## CPK3 (Calcium-dependent protein kinase 3) in Arabidopsis thaliana

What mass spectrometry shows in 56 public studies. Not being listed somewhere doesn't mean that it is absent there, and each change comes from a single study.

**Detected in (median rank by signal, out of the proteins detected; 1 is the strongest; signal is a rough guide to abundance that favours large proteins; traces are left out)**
• cell suspension culture; no. 310 of 4800 (1 study)
• root; no. 700 of 5700 (6 studies, 220 to 910)
• whole plant; no. 730 of 4600 (5 studies, 660 to 1900)
• leaf epidermis (Arabidopsis thaliana with Fusarium graminearum); no. 730 of 3600 (1 study)
• cultured cells; no. 850 of 3500 (3 studies, 660 to 1000)
• leaf trichomes; no. 440 of 940 (1 study)
• rosette; no. 1000 of 3800 (3 studies, 780 to 2200)
• seedling; no. 1100 of 4200 (18 studies, middle half 820 to 1400)
• leaf; no. 940 of 2600 (12 studies, middle half 880 to 1200)
• shoot; no. 1300 of 4400 (5 studies, 1200 to 2100)
• embryo; no. 850 of 1900 (1 study)
• leaf epidermis; no. 1300 of 3700 (1 study)
• seedling (Arabidopsis thaliana with Actinacidiphila cocklensis); no. 1500 of 2400 (1 study)
• seedling (Arabidopsis thaliana with Actinacidiphila bryophytorum); no. 1500 of 2400 (1 study)
• seed; no. 2800 of 7800 (1 study)

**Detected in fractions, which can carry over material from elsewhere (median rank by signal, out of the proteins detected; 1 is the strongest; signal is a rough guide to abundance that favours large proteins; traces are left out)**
• cultured cells, clathrin-coated vesicles; no. 100 of 3400 (1 study)
• leaf, membranes; no. 450 of 2600 (1 study)
• chloroplasts; no. 680 of 3700 (1 study)
• root, plasma membrane; no. 830 of 4800 (1 study)
• cell suspension culture, soluble fraction; no. 1200 of 6000 (1 study)

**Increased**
• leaves of 28-day-old Arabidopsis thaliana plants | pNHP1 line vs wild type | 2.5-fold (n=3)
• leaves of 28-day-old Arabidopsis thaliana plants | pNHP2 line vs wild type | 2.9-fold (n=3)
• seedlings of Arabidopsis thaliana Col-0 | 150 mM NaCl for 2 days vs untreated, in Col-0 | 2.3-fold (n=3)
• Arabidopsis thaliana plants | carbon starvation vs control with carbon, in atg5 knockout | 1.8-fold (n=4)

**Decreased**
• rof1 rof2 double mutant Arabidopsis thaliana seedlings vs wild-type Arabidopsis thaliana seedlings | rof1 rof2 double mutant vs wild type, both at 22 °C | 2.2-fold (n=3)

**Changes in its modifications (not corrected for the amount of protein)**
• S17 phosphorylation (Q42479): Arabidopsis thaliana suspension cell cultures | phosphate vs phosphate-starved | quantified only in phosphate (n=4)
• S18 phosphorylation (Q42479): Arabidopsis thaliana suspension cell cultures | phosphate vs phosphate-starved | 14-fold higher (n=4)